Asp-Ser

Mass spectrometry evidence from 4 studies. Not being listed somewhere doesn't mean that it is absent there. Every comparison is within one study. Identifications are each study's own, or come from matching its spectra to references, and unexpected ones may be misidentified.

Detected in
jejunum lumen (Homo sapiens): 1 study
urine (Homo sapiens): 1 study
cecal contents (Mus musculus): 1 study
cecal contents (Mus musculus with Eggerthella lenta): 1 study
large intestine contents (Mus musculus): 1 study
large intestine contents (Mus musculus with Eggerthella lenta): 1 study
small intestine contents (Mus musculus): 1 study
small intestine contents (Mus musculus with Eggerthella lenta): 1 study
small intestine lumen (microbial community with Homo sapiens): 1 study